# Gtf2e2 – Transcription initiation factor IIE subunit beta, Rattus norvegicus [D3ZCP9]

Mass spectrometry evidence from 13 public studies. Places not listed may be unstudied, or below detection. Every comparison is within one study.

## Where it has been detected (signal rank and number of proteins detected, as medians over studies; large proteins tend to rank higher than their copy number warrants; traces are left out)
R28 cells [#1000 of 4200 (1 study)]
INS-1 cells [#1800 of 5000 (1 study)]
heart primordium [#2200 of 7200 (1 study)]
cultured neuronal cells [#2300 of 6300 (1 study)]
INS-1E cells [#2900 of 10000 (1 study)]
RCS cells [#1700 of 3400 (1 study)]
primitive heart tube [#2900 of 7100 (1 study)]
cardiac fibroblasts [#1900 of 2800 (1 study)]
thymus [#2500 of 3800 (1 study)]
neurointermediate lobe of pituitary [#3900 of 7400 (2 studies, 3700 to 4100)]
cardiomyocytes [#3600 of 5500 (1 study)]
bone marrow mesenchymal stromal cells [#5100 of 7300 (1 study)]

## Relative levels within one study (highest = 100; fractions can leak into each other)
fractions of INS-1E cells: cytoplasm 100, whole 74, nucleus 73, membranes 49

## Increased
Tbx18 transduction vs GFP transduction — neonatal rat ventricular myocytes in culture — 1.3× (n=5)

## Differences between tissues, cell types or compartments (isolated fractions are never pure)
cardiac fibroblasts vs cardiomyocytes — Rattus norvegicus — 2.2× higher (n=3)
membrane fraction vs total lysate — Rattus norvegicus INS-1E cells — 1.8× lower (n=3)